**Mus musculus Gfap – Glial fibrillary acidic protein**

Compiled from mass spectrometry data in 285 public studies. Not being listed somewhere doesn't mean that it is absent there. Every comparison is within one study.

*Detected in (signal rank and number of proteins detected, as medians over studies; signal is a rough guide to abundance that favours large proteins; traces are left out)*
- hippocampal slice culture  no. 1 of 1800 (1 study)
- suprachiasmatic nucleus  no. 1 of 1500 (1 study)
- cortical cultures  no. 12 of 4200 (1 study)
- spinal cord  no. 14 of 3300 (6 studies, 8 to 23)
- cortical cultures (Mus musculus with Human alphaherpesvirus 1)  no. 18 of 4100 (1 study)
- astrocytes  no. 24 of 6800 (2 studies, 10 to 39)
- cortical astrocytes  no. 19 of 3900 (2 studies, 4 to 34)
- cortico-hippocampal neurons  no. 19 of 3800 (1 study)
- circle of Willis  no. 25 of 4000 (1 study)
- mixed forebrain culture  no. 28 of 3300 (1 study)
- cerebral microvessels  no. 30 of 2300 (1 study)
- ventral mesencephalon  no. 30 of 1500 (1 study)
- brainstem  no. 69 of 5000 (2 studies, 44 to 94)
- hippocampal neurons  no. 86 of 7300 (2 studies, 2 to 170)
- hippocampal graft (Homo sapiens with Mus musculus)  no. 120 of 7600 (1 study)
- hippocampus  no. 130 of 4100 (47 studies, middle half 70 to 180)
- olfactory bulb  no. 140 of 3600 (3 studies, 61 to 290)
- hypothalamus  no. 150 of 3600 (10 studies, middle half 81 to 240)
- brain  no. 170 of 5000 (43 studies, middle half 120 to 290)
- thalamus  no. 180 of 5200 (2 studies, 68 to 290)
- dentate gyrus granule cell layer  no. 160 of 3700 (1 study)
- prefrontal cortex  no. 220 of 5600 (4 studies, 100 to 580)
- forebrain  no. 220 of 4700 (2 studies, 63 to 380)
- cochlea  no. 120 of 1300 (1 study)
- cerebral cortex  no. 220 of 4500 (15 studies, middle half 140 to 360)
- midbrain  no. 240 of 5100 (1 study)
- spinal cord stem cell cultures  no. 250 of 4900 (1 study)
- cerebellum  no. 260 of 3500 (12 studies, middle half 200 to 280)
- medial forebrain bundle  no. 170 of 1500 (1 study)
- frontal cortex  no. 340 of 5400 (2 studies, 220 to 470)
- cortex  no. 260 of 2500 (5 studies, 70 to 3300)
- dentate gyrus  no. 370 of 4700 (1 study)
- caudate putamen  no. 220 of 1500 (1 study)
- retina  no. 320 of 3000 (14 studies, middle half 230 to 710)
- striatum  no. 410 of 4700 (11 studies, middle half 270 to 540)
- medial prefrontal cortex  no. 330 of 2400 (1 study)
- hippocampal CA pyramidal cell layer  no. 420 of 3800 (1 study)
- brain interstitial fluid  no. 160 of 510 (1 study)
- ventral tegmental area  no. 440 of 3200 (1 study)
- corpus callosum  no. 600 of 5100 (2 studies, 160 to 1000)
- NCU10K cells  no. 570 of 3600 (1 study)
- aorta  no. 610 of 4000 (2 studies, 190 to 1000)
- cerebrospinal fluid  no. 380 of 1500 (6 studies, 99 to 580)
- neural retina  no. 850 of 6200 (2 studies, 350 to 1300)
- cecal submucosal edema  no. 500 of 2100 (1 study)
- forebrain excitatory neurons  no. 780 of 4700 (1 study)
- primary neurons  no. 880 of 5000 (2 studies, 50 to 1700)
- tenocytes  no. 990 of 6200 (1 study)
- cornea  no. 430 of 1100 (1 study)
- aortic root  no. 700 of 2400 (1 study)
- spinal cord macrophages  no. 1400 of 8400 (1 study)
- microglia  no. 1200 of 6000 (9 studies, middle half 810 to 1300)
- rod photoreceptors  no. 520 of 1100 (1 study)
- Purkinje cells  no. 840 of 2600 (1 study)
- brain endothelial cells  no. 1200 of 4900 (4 studies, 440 to 1900)
- cortical GFP-negative cells  no. 1000 of 3900 (2 studies, 850 to 1200)
- nucleus accumbens  no. 710 of 1700 (4 studies, 440 to 1600)
- cortical neurons  no. 1400 of 5100 (6 studies, 240 to 5600)
- dorsal root ganglion  no. 1600 of 6600 (2 studies, 1000 to 2200)
- peripheral nerve  no. 1100 of 2900 (1 study)
- inhibitory forebrain neurons  no. 1300 of 3800 (1 study)
- CT26 cells  no. 1100 of 2100 (1 study)
- large intestine  no. 2000 of 7300 (1 study)
- neural progenitor cells  no. 1100 of 2400 (1 study)
- brown adipose tissue  no. 1300 of 2600 (3 studies, 300 to 3200)
- cecum  no. 1700 of 4200 (1 study)
- motor cortex  no. 1300 of 2100 (1 study)
- stomach  no. 2500 of 7400 (2 studies)
- colon  no. 2100 of 3900 (9 studies, middle half 1600 to 2200)
- muscle  no. 2000 of 3500 (1 study)
- intestine  no. 3500 of 8000 (1 study)
- colon (Mus musculus with Citrobacter rodentium)  no. 2800 of 4700 (1 study)
- CD8+ T cells  no. 4000 of 7700 (1 study)
- liver  no. 3600 of 5400 (8 studies, middle half 2000 to 4300)
- small intestine  no. 3500 of 5200 (1 study)
- pancreatic islets  no. 4100 of 5900 (1 study)
- jejunum  no. 4700 of 7600 (2 studies, 3000 to 6500)
- cultured microglia  no. 4900 of 7000 (1 study)

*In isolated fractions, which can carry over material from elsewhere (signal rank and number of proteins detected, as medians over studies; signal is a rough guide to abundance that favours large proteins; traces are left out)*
- spinal cord, insoluble fraction  no. 1 of 3800 (1 study)
- cortical cultures, culture medium (Mus musculus with Human alphaherpesvirus 1)  no. 21 of 2600 (1 study)
- cortical cultures, culture medium  no. 22 of 2500 (1 study)
- hippocampus, senile plaques  no. 8 of 250 (1 study)
- brain, amyloid plaques  no. 27 of 610 (1 study)
- hippocampus, plaque penumbra 2  no. 23 of 440 (1 study)
- hippocampus, plaque penumbra 1  no. 22 of 360 (1 study)
- brain and spinal cord, myelin  no. 120 of 4400 (1 study)
- hippocampus, synaptic membranes  no. 110 of 2900 (1 study)
- brain, synaptoneurosomes  no. 140 of 4300 (1 study)
- hippocampus, cytosol  no. 210 of 7800 (1 study)
- astrocytes, culture medium  no. 150 of 3400 (1 study)
- retina, membranes  no. 150 of 2600 (2 studies, 110 to 180)
- brain, RNA-bound proteins (XRNAX)  no. 75 of 670 (1 study)
- cerebellum, synaptic membranes  no. 190 of 3000 (1 study)
- hippocampus, FACS-sorted mossy fiber synaptosomes  no. 200 of 2400 (1 study)
- forebrain, integral membranes  no. 180 of 1900 (1 study)
- cerebral cortex, synaptoneurosomes  no. 350 of 5500 (2 studies, 74 to 630)
- inferior colliculus, synaptosome-enriched P2 fraction  no. 330 of 4700 (1 study)
- cortical neurons, membranes  no. 300 of 1900 (1 study)
- brain, membranes  no. 440 of 3900 (3 studies, 93 to 540)
- hippocampus, soluble fraction  no. 290 of 1500 (1 study)
- brain, pericentric heterochromatin  no. 400 of 2800 (1 study)
- hippocampus, P2 membrane fraction  no. 430 of 2900 (1 study)
- cerebellar neurons, axons  no. 280 of 1100 (1 study)
- brain, nucleus  no. 480 of 3100 (1 study)
- hippocampus, synaptosomes  no. 560 of 3900 (6 studies, 230 to 680)
- hippocampus, autophagic vesicles  no. 390 of 1800 (1 study)
- cerebral cortex, synaptic membranes  no. 310 of 1100 (1 study)
- brain microvessels, microvascular fragments  no. 930 of 9100 (1 study)
- striatum, synaptosomes  no. 860 of 7800 (1 study)
- cerebral cortex, cytosol  no. 900 of 8200 (1 study)
- cortical neuron soma, soma  no. 770 of 5800 (1 study)
- forebrain excitatory neurons, nucleus  no. 500 of 2100 (1 study)
- prefrontal cortex, synaptic membranes  no. 610 of 3100 (1 study)
- synaptosomes  no. 630 of 3000 (1 study)
- striatum, synaptic membranes  no. 710 of 2700 (2 studies, 650 to 770)
- cerebral cortex, synaptosomes  no. 1100 of 6400 (2 studies, 900 to 1400)
- bone marrow, cytoplasm  no. 2000 of 8000 (1 study)

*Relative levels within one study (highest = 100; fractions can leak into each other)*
- brain 100, kidney 12, liver 7
- cerebellum 100, hippocampus 74, cerebral cortex 43
- brain 100, liver 11, kidney 10
- brain 100, large intestine 6, stomach 4, small intestine 2, down to liver 2
- dorsal spinal cord 100, dorsal root ganglion 3, paw skin 2, sciatic nerve 1
- tectum 100, septum 100, hippocampus 88, striatum 68, down to frontal cortex 38

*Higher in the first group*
- laser-microdissected brain tissue regions of mice; amyloid plaques of APPPS1-21 mice vs regions of non-transgenic littermates: 170x (n=6)
- laser-microdissected brain tissue regions of mice; tissue adjacent to plaques in APPPS1-21 mice vs regions of non-transgenic littermates: 130x (n=6)
- myelin purified from brains of mice; Fa2h knockout vs wild type, at 13 months of age: 2.4x (n=3)
- brain of mice; aged vs postnatal day 25: 2.4x (n=3)
- brainstem of 10-day-old mice; Pex2 knockout vs control: 1.5x (n=5)
- colon of adult C57BL/6 mice; DSS-induced colitis vs healthy control: 2.5x (n=2)
- decellularized extracellular matrix of colon from mice; DSS colitis day 80 vs healthy: 5.8x (n=5)
- corpus callosum of mice; lysolecithin lesion at 7 dpi vs no injection: 12x (n=4)
- corpus callosum of mice; lysolecithin lesion at 14 dpi vs no injection: 12x (n=5)
- cortex of mice; 5xFAD transgenic vs wild type, at 8 months of age: 2x (n=6)
- hippocampus of adult male C57BL/6N mice; pilocarpine (24 h) vs sham: 1.4x (n=4)
- hippocampus of adult male C57BL/6N mice; pilocarpine-induced status epilepticus vs mock treatment, both 24 h after, diazepam given to both: 1.4x (n=4)
- hippocampus of mice; 5xFAD vs wild type: 1.5x (n=6)
- hippocampus of female mice; Tg-SwDI vs wild type, both placebo treated: 3.7x (n=4)
- hippocampus of 10-week-old male mice; CMTR1 conditional knockout (Emx1-Cre) vs wild type: 1.4x (n=4)
- CD11b-positive microglia isolated from cerebrum of mice; APP NL-G-F knock-in vs wild type, 12 months old: 1.8x (n=3)
- neural retina of mice at postnatal day 18; rd10 (vehicle-treated) vs normal C57BL/6J: 6.5x (n=4)
- retina of Gpatch11 wild-type and mutant mice, total lysate (input); homozygous Gpatch11 exon 4 deletion mutant vs wild type: 3.4x (n=4)
- neural retina of mice; AdipoR1 knockout vs wild type: 6.5x (n=6)
- retinas of adult C57BL/6J mice; Rho P23H/WT retinitis pigmentosa model vs wild type: 3.3x (n=8)
- retina of dark-reared C57BL/6J mice at about postnatal day 37; rd10 retinal degeneration vs wild type, both dark-reared: 5x (n=4)
- retinas of young adult C57BL/6J mice raised in the dark until P28 then in cyclic light; rd10 retinal degeneration vs wild type: 7.2x (n=6)
- sciatic nerve tissue of adult mice; low-pain neuromas vs uninjured intact nerves: 1.3x (n=6)
- synaptic membrane fraction from striatum of mice; glutamatergic neuron-specific Fbxo7 knockout vs wild type: 2.4x (n=3)

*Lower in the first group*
- crude synaptic vesicle fraction from brains of mice; 3 months vs 1 month old, wild type: 1.8x (n=3)
- cochleae of male BALB/c mice vs cochleae of adult male BALB/c mice; neonatal vs normal-hearing adult: 16x (n=3)
- organotypic hippocampal slice cultures from C57BL/6 mouse pups; Sindbis-eGFP vector (72 h) vs PBS injection: 1.7x (n=6)
- hippocampus of mice; Nrf2 knockout vs wild type: 2.6x (n=6)
- allograft tumors of mouse melanoma cells grown in C57BL/6 mice; Ndufs4 knockout vs non-targeting control: 3.6x (n=4)

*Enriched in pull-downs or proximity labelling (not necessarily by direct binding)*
- streptavidin pull-downs of biotinylated proteins from cortex of adult mice with astrocyte-specific AAV expression; astrocyte TurboID pull-down vs tdTomato control pull-down, both PBS-injected: 7.9x (n=3)
- streptavidin pull-downs of biotinylated proteins from cortex of adult mice with astrocyte-specific AAV expression; astrocyte TurboID pull-down vs tdTomato control pull-down, both LPS-injected: 9.4x (n=3)
- brain tissue of wild-type and R6/2 Huntington's disease model mice, co-immunoprecipitation; anti-RBM5 rabbit antibody pull-down vs no-antibody control, wild type: quantified only in WT RBM5 rabbit Ab (n=4)
- streptavidin pull-downs from cortex of adult mice; Aldh1l1-TurboID astrocyte pull-down vs no-TurboID control pull-down: 2.7x (n=5)
- Cplx4 peptide affinity purifications from detergent extracts of adult mouse retina; wild-type Cplx4 peptide pull-down vs SNARE-binding-deficient mutant Cplx4 peptide pull-down: 2.1x (n=6, technical repeats)
- anti-DDX41 or IgG immunoprecipitates from mouse retina; anti-DDX41 pull-down from wild-type vs IgG control pull-down: 3.4x (n=4)

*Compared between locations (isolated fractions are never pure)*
- Mus musculus; isolated brain endothelial cells vs full brain tissue: 4.1x lower (n=4)
- Mus musculus; GFP-positive interneurons vs GFP-negative cells, both from sham mice: 1.9x lower (n=6)
- Mus musculus; GFP-positive interneurons vs GFP-negative cells, both sham: 2.1x lower (n=6)
- Mus musculus; dentate gyrus granule cells vs CA pyramidal cells: 2.4x higher (n=2)
- Mus musculus; distal vs proximal colon epithelium: 2.6x lower (n=4)
- Mus musculus; dorsal spinal cord vs dorsal root ganglia: 29x higher (n=6)
- Mus musculus; hippocampus vs cerebral cortex: 1.6x higher (n=16)
- Mus musculus; kidney vs brain: 8.2x lower (n=2)
- Mus musculus; kidney vs brain: 10x lower (n=2)
- Mus musculus; liver vs brain: 13x lower (n=2)
- Mus musculus; liver vs brain: 9.1x lower (n=2)
- Mus musculus membranes; lung vs liver: 2.3x lower (n=3)
- mouse neural stem cells; nucleus vs whole cell input: 3.8x higher (n=4)

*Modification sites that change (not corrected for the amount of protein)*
- S12 phosphorylation (P03995): hippocampus of adult male C57BL/6N mice; pilocarpine-induced status epilepticus vs mock treatment, both 24 h after, diazepam given to both: 1.5x higher (n=4)
- S320 phosphorylation (P03995): hippocampus of adult male C57BL/6N mice; pilocarpine-induced status epilepticus vs mock treatment, both 24 h after, diazepam given to both: 1.4x higher (n=4)
- S390 phosphorylation (P03995): hippocampus of adult male C57BL/6N mice; pilocarpine-induced status epilepticus vs mock treatment, both 24 h after, diazepam given to both: 2.1x higher (n=4)
- T147 phosphorylation (P03995): hippocampus of adult male C57BL/6N mice; pilocarpine-induced status epilepticus vs mock treatment, both 24 h after, diazepam given to both: 1.4x higher (n=4)
- T40 phosphorylation (P03995): hippocampus of adult male C57BL/6N mice; pilocarpine-induced status epilepticus vs mock treatment, both 24 h after, diazepam given to both: 1.3x higher (n=4)